**Carboxyvinyl-carboxyphosphonate phosphorylmutase, putative, expressed (LOC_Os12g08760), Oryza sativa**

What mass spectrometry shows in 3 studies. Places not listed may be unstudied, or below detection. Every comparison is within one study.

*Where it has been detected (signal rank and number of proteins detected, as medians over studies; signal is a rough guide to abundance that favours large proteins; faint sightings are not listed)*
• leaf; #900 of 6600 (2 studies, 220 to 1600)
• leaf (Oryza sativa with Magnaporthe oryzae); #540 of 2300 (1 study)

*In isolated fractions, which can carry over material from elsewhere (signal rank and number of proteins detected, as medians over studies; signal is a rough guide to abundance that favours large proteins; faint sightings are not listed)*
• leaf, plasma membrane; #530 of 2000 (1 study)